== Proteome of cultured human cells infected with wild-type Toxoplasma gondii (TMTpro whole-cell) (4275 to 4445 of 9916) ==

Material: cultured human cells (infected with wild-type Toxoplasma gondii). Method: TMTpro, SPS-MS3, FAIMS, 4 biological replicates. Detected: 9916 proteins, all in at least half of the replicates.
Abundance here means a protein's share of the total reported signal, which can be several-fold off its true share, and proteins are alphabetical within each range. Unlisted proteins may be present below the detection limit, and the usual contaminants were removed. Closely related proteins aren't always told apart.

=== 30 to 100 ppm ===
Gene	Protein id	Name	Organism
ABCD1	P33897	ATP-binding cassette sub-family D member 1	Homo sapiens
APRT	P07741	Adenine phosphoribosyltransferase	Homo sapiens
ARF4	P18085	ADP-ribosylation factor 4	Homo sapiens
CFB	P00751	Complement factor B	Homo sapiens
FOXK2	Q01167	Forkhead box protein K2	Homo sapiens
GFM2	Q969S9	Ribosome-releasing factor 2, mitochondrial	Homo sapiens
H2BC1	Q96A08	Histone H2B type 1-A	Homo sapiens
KANSL1	Q7Z3B3	KAT8 regulatory NSL complex subunit 1	Homo sapiens
LIMS1	P48059	LIM and senescent cell antigen-like-containing domain protein 1	Homo sapiens
MTR	Q99707	Methionine synthase	Homo sapiens
NIF3L1	Q9GZT8	NIF3-like protein 1	Homo sapiens
PRRC2B	Q5JSZ5	Protein PRRC2B	Homo sapiens
PWWP2A	Q96N64	PWWP domain-containing protein 2A	Homo sapiens
RAB5B	P61020	Ras-related protein Rab-5B	Homo sapiens
RDH11	Q8TC12	Retinol dehydrogenase 11	Homo sapiens
RNPC3	Q96LT9	RNA-binding region-containing protein 3	Homo sapiens
ROMO1	P60602	Reactive oxygen species modulator 1	Homo sapiens
SKP1	P63208	S-phase kinase-associated protein 1	Homo sapiens
SLC39A14	Q15043	Metal cation symporter ZIP14	Homo sapiens
SUN2	Q9UH99	SUN domain-containing protein 2	Homo sapiens
TGGT1_203710	S7UV85	AP2 domain transcription factor AP2VIIa-4	Toxoplasma gondii
TGGT1_216410	A0A125YJH9	Apicomplexan specific protein	Toxoplasma gondii
TGGT1_216480	S7UKY3	60S ribosomal export protein NMD3	Toxoplasma gondii
TGGT1_233400	A0A125YXY6	Adenylate kinase isoenzyme 6 homolog	Toxoplasma gondii
TGGT1_242730	S7W0J9	guanylate kinase	Toxoplasma gondii
TGGT1_248630	A0A125YU21	Actin-related protein ARP1	Toxoplasma gondii
TGGT1_255350	S7V2G3	Putative ATPase	Toxoplasma gondii
TGGT1_259720	S7W754	Uncharacterized protein	Toxoplasma gondii
TGGT1_263000	S7UXX4	Beige/BEACH domain-containing protein	Toxoplasma gondii
TGGT1_264450	S7UGQ0	DNA topoisomerase	Toxoplasma gondii
TGGT1_308093	S7UGC7	Rhoptry kinase family protein (Incomplete catalytic triad)	Toxoplasma gondii
TGGT1_311870	S7USV5	WD domain, G-beta repeat-containing protein	Toxoplasma gondii
TGGT1_312230	S7W1T2	DNA topoisomerase 2	Toxoplasma gondii
TGGT1_313070	S7UTA1	Transmembrane protein	Toxoplasma gondii
UBAP2	Q5T6F2	Ubiquitin-associated protein 2	Homo sapiens
UQCC6	Q69YU5	Ubiquinol-cytochrome c reductase complex assembly factor 6	Homo sapiens
ZGPAT	Q8N5A5	Zinc finger CCCH-type with G patch domain-containing protein	Homo sapiens

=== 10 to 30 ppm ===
Gene	Accession	Description	Organism
ABCD3	P28288	ATP-binding cassette sub-family D member 3	Homo sapiens
ACOX3	O15254	Peroxisomal acyl-coenzyme A oxidase 3	Homo sapiens
ALAS1	P13196	5-aminolevulinate synthase, non-specific, mitochondrial	Homo sapiens
ARPC1A	E9PF58	Actin related protein 2/3 complex subunit 1A	Homo sapiens
ASH1L	Q9NR48	Histone-lysine N-methyltransferase ASH1L	Homo sapiens
ATAD5	Q96QE3	ATPase family AAA domain-containing protein 5	Homo sapiens
ATF7	P17544	Cyclic AMP-dependent transcription factor ATF-7	Homo sapiens
ATOX1	O00244	Copper transport protein ATOX1	Homo sapiens
BAG3	O95817	BAG family molecular chaperone regulator 3	Homo sapiens
BRD8	Q9H0E9	Bromodomain-containing protein 8	Homo sapiens
CDC40	O60508	Pre-mRNA-processing factor 17	Homo sapiens
CISD1	Q9NZ45	CDGSH iron-sulfur domain-containing protein 1	Homo sapiens
CLYBL	Q8N0X4	Citramalyl-CoA lyase, mitochondrial	Homo sapiens
COL7A1	Q02388	Collagen alpha-1(VII) chain	Homo sapiens
COQ8B	Q96D53	Atypical kinase COQ8B, mitochondrial	Homo sapiens
COX17	Q14061	Cytochrome c oxidase copper chaperone	Homo sapiens
CPM	P14384	Carboxypeptidase M	Homo sapiens
CPNE1	Q99829	Copine-1	Homo sapiens
CRACD	Q6ZU35	Capping protein-inhibiting regulator of actin dynamics	Homo sapiens
CSRP2	Q16527	Cysteine and glycine-rich protein 2	Homo sapiens
CXXC1	Q9P0U4	CXXC-type zinc finger protein 1	Homo sapiens
DNM1L	O00429	Dynamin-1-like protein	Homo sapiens
DPY30	Q9C005	Protein dpy-30 homolog	Homo sapiens
DYNLL1/DYNLL2	P63167	Dynein light chain 1, cytoplasmic	Homo sapiens
EIF2AK2	P19525	Interferon-induced, double-stranded RNA-activated protein kinase	Homo sapiens
EIF2B3	Q9NR50	Translation initiation factor eIF2B subunit gamma	Homo sapiens
ELL	P55199	RNA polymerase II elongation factor ELL	Homo sapiens
EPB41	P11171	Protein 4.1	Homo sapiens
EPHA2	P29317	Ephrin type-A receptor 2	Homo sapiens
EPS15L1	Q9UBC2	Epidermal growth factor receptor substrate 15-like 1	Homo sapiens
FLVCR1	Q9Y5Y0	Choline/ethanolamine transporter FLVCR1	Homo sapiens
GATB	O75879	Glutamyl-tRNA(Gln) amidotransferase subunit B, mitochondrial	Homo sapiens
GNAI2	P04899	Guanine nucleotide-binding protein G(i) subunit alpha-2	Homo sapiens
GOSR2	O14653	Golgi SNAP receptor complex member 2	Homo sapiens
GPATCH1	Q9BRR8	G patch domain-containing protein 1	Homo sapiens
GPATCH8	Q9UKJ3	G patch domain-containing protein 8	Homo sapiens
GSE1	Q14687	Genetic suppressor element 1	Homo sapiens
GTF3C4	Q9UKN8	General transcription factor 3C polypeptide 4	Homo sapiens
HIGD1A	Q9Y241	HIG1 domain family member 1A, mitochondrial	Homo sapiens
HMMR	O75330	Hyaluronan mediated motility receptor	Homo sapiens
IL6ST	P40189	Interleukin-6 receptor subunit beta	Homo sapiens
MPG	P29372	DNA-3-methyladenine glycosylase	Homo sapiens
MPHOSPH6	Q99547	M-phase phosphoprotein 6	Homo sapiens
MRM2	Q9UI43	rRNA methyltransferase 2, mitochondrial	Homo sapiens
MSRB2	Q9Y3D2	Methionine-R-sulfoxide reductase B2, mitochondrial	Homo sapiens
MTG1	Q9BT17	Mitochondrial ribosome-associated GTPase 1	Homo sapiens
MYG1	Q9HB07	MYG1 exonuclease	Homo sapiens
NADK2	Q4G0N4	NAD kinase 2, mitochondrial	Homo sapiens
NCAPD3	P42695	Condensin-2 complex subunit D3	Homo sapiens
NELFE	P18615	Negative elongation factor E	Homo sapiens
NFYC	Q13952	Nuclear transcription factor Y subunit gamma	Homo sapiens
NLE1	Q9NVX2	Notchless protein homolog 1	Homo sapiens
NQO2	P16083	Ribosyldihydronicotinamide dehydrogenase [quinone]	Homo sapiens
NUMBL	Q9Y6R0	Numb-like protein	Homo sapiens
PET100	P0DJ07	Protein PET100 homolog, mitochondrial	Homo sapiens
PHAX	Q9H814	Phosphorylated adapter RNA export protein	Homo sapiens
PI4K2B	Q8TCG2	Phosphatidylinositol 4-kinase type 2-beta	Homo sapiens
PPP2CA	P67775	Serine/threonine-protein phosphatase 2A catalytic subunit alpha isoform	Homo sapiens
PRPS1	P60891	Ribose-phosphate pyrophosphokinase 1	Homo sapiens
PSMD6	Q15008	26S proteasome non-ATPase regulatory subunit 6	Homo sapiens
PURB	Q96QR8	Transcriptional regulator protein Pur-beta	Homo sapiens
PUS7	Q96PZ0	Pseudouridylate synthase 7 homolog	Homo sapiens
QTRT2	Q9H974	Queuine tRNA-ribosyltransferase accessory subunit 2	Homo sapiens
RAB2A	P61019	Ras-related protein Rab-2A	Homo sapiens
RANBP9	Q96S59	Ran-binding protein 9	Homo sapiens
RFLNB	Q8N5W9	Refilin-B	Homo sapiens
ROCK2	O75116	Rho-associated protein kinase 2	Homo sapiens
RPL29	P47914	Large ribosomal subunit protein eL29	Homo sapiens
RPUSD4	Q96CM3	Pseudouridylate synthase RPUSD4, mitochondrial	Homo sapiens
RTRAF	Q9Y224	RNA transcription, translation and transport factor protein	Homo sapiens
RUFY1	Q96T51	RUN and FYVE domain-containing protein 1	Homo sapiens
SH3GL1	Q99961	Endophilin-A2	Homo sapiens
SLC25A4	P12235	ADP/ATP translocase 1	Homo sapiens
SLC7A5	Q01650	Large neutral amino acids transporter small subunit 1	Homo sapiens
SMARCA2	P51531	SWI/SNF-related matrix-associated actin-dependent regulator of chromatin subfamily A member 2	Homo sapiens
SMARCD2	Q92925	SWI/SNF-related matrix-associated actin-dependent regulator of chromatin subfamily D member 2	Homo sapiens
SMARCD3	Q6STE5	SWI/SNF-related matrix-associated actin-dependent regulator of chromatin subfamily D member 3	Homo sapiens
SMOC1	Q9H4F8	SPARC-related modular calcium-binding protein 1	Homo sapiens
SORD	Q00796	Sorbitol dehydrogenase	Homo sapiens
SWAP70	Q9UH65	Switch-associated protein 70	Homo sapiens
TGGT1_200320	A0A125YSF3	Hypoxanthine phosphoribosyltransferase	Toxoplasma gondii
TGGT1_200400	S7WDU2	EF-hand domain-containing protein	Toxoplasma gondii
TGGT1_201840	S7UV48	Aspartyl protease ASP1	Toxoplasma gondii
TGGT1_202770	A0A125YTZ9	RNA recognition motif-containing protein	Toxoplasma gondii
TGGT1_203240	S7UV81	C2 domain-containing protein	Toxoplasma gondii
TGGT1_209060	S7VS95	Thrombospondin type 1 domain-containing protein	Toxoplasma gondii
TGGT1_211060	S7VTI0	Uncharacterized protein	Toxoplasma gondii
TGGT1_213067	S7UPB4	Transmembrane protein	Toxoplasma gondii
TGGT1_216530	S7UM11	Ribosome recycling factor protein	Toxoplasma gondii
TGGT1_222230	S7UK88	MMS19 nucleotide excision repair protein	Toxoplasma gondii
TGGT1_223500	S7W4X3	Uncharacterized protein	Toxoplasma gondii
TGGT1_224090	S7UW53	3-hydroxyisobutyryl-CoA hydrolase	Toxoplasma gondii
TGGT1_225555	S7UWN2	Transmembrane protein	Toxoplasma gondii
TGGT1_228000	A0A125YVA9	Putative splicing factor 3A subunit 2	Toxoplasma gondii
TGGT1_229030	S7V231	Signal peptidase complex subunit 2	Toxoplasma gondii
TGGT1_231010	S7WB36	General transcription factor IIE polypeptide 1 GTF2E1	Toxoplasma gondii
TGGT1_234310	S7UVT4	Casein kinase substrate phosphoprotein PP28 domain-containing protein	Toxoplasma gondii
TGGT1_235350	S7UQS5	Cwfj family protein	Toxoplasma gondii
TGGT1_237110	A0A125YUA4	Putative replication factor C subunit 2	Toxoplasma gondii
TGGT1_239870	S7W6E3	CBS domain-containing protein	Toxoplasma gondii
TGGT1_244530	S7UEI5	Uncharacterized protein	Toxoplasma gondii
TGGT1_245432	S7UGF6	Uncharacterized protein	Toxoplasma gondii
TGGT1_249800	S7W8X9	Uncharacterized protein	Toxoplasma gondii
TGGT1_250690	S7V041	Zinc finger (CCCH type) motif-containing protein	Toxoplasma gondii
TGGT1_251590	S7WG02	Uncharacterized protein	Toxoplasma gondii
TGGT1_261030	S7UYG7	Pyridine nucleotide-disulfide oxidoreductase domain-containing protein	Toxoplasma gondii
TGGT1_261490	S7UYK3	Uncharacterized protein	Toxoplasma gondii
TGGT1_263450	S7WDK8	HTH La-type RNA-binding domain-containing protein	Toxoplasma gondii
TGGT1_267660	S7UHV7	Uncharacterized protein	Toxoplasma gondii
TGGT1_269700	S7WKQ0	protein-serine/threonine phosphatase	Toxoplasma gondii
TGGT1_278900	S7UZV4	non-specific serine/threonine protein kinase	Toxoplasma gondii
TGGT1_285720	S7UN15	GPN-loop GTPase	Toxoplasma gondii
TGGT1_290910	S7UQ25	Uncharacterized protein	Toxoplasma gondii
TGGT1_292010	S7UPQ1	General transcription factor TFIIB	Toxoplasma gondii
TGGT1_294190	S7UHH3	Enoyl-CoA hydratase/isomerase family protein	Toxoplasma gondii
TGGT1_294270	A0A125YJ52	type I protein arginine methyltransferase	Toxoplasma gondii
TGGT1_294860	A0A125YFV1	Uncharacterized protein	Toxoplasma gondii
TGGT1_300330	S7UGN1	GCF C-terminal domain-containing protein	Toxoplasma gondii
TGGT1_306030	A0A125YIG3	Glutathione s-transferase, n-terminal domain containing protein	Toxoplasma gondii
TGGT1_306210	S7UH85	RNA polymerase II accessory factor CDC73	Toxoplasma gondii
TGGT1_310060	S7W7Y6	Small nuclease	Toxoplasma gondii
TGGT1_315860	S7VUW3	ubiquitinyl hydrolase 1	Toxoplasma gondii
TGGT1_316490	S7W118	Nuclear speckle splicing regulatory protein 1 N-terminal domain-containing protein	Toxoplasma gondii
TGGT1_320040	A0A125YV27	CHORD protein	Toxoplasma gondii
TIA1	P31483	Cytotoxic granule associated RNA binding protein TIA1	Homo sapiens
TIMM23/TIMM23B	O14925	Mitochondrial import inner membrane translocase subunit Tim23	Homo sapiens
TMED4	Q7Z7H5	Transmembrane emp24 domain-containing protein 4	Homo sapiens
TTF1	Q15361	Transcription termination factor 1	Homo sapiens
TXN2	Q99757	Thioredoxin, mitochondrial	Homo sapiens
UBL4A	P11441	Ubiquitin-like protein 4A	Homo sapiens
UQCC2	Q9BRT2	Ubiquinol-cytochrome c reductase complex assembly factor 2	Homo sapiens
WASL	O00401	Actin nucleation-promoting factor WASL	Homo sapiens
ZNF644	Q9H582	Zinc finger protein 644	Homo sapiens
ZW10	O43264	Centromere/kinetochore protein zw10 homolog	Homo sapiens